Title: RPS19, Ribosomal protein S19 in Equus caballus [A0A3Q2I637]

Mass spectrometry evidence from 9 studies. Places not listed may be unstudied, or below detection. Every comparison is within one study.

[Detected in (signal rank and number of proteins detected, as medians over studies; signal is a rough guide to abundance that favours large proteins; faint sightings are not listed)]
- endometrium	rank 180 of 2000 (1 study)
- articular cartilage	rank 270 of 3000 (1 study)
- superficial digital flexor tendon	rank 480 of 4600 (1 study)
- deep digital flexor tendon	rank 460 of 3900 (1 study)
- common digital extensor tendon	rank 540 of 3800 (1 study)
- right ventricle	rank 620 of 4600 (1 study)
- left ventricle	rank 670 of 3600 (2 studies, 600 to 740)
- right atrium	rank 730 of 3900 (2 studies, 700 to 750)
- myofibroblasts	rank 680 of 3200 (1 study)
- yolk sac fluid	rank 320 of 660 (1 study)
- left atrium	rank 790 of 3100 (3 studies, 710 to 850)
- dental pulp	rank 600 of 880 (1 study)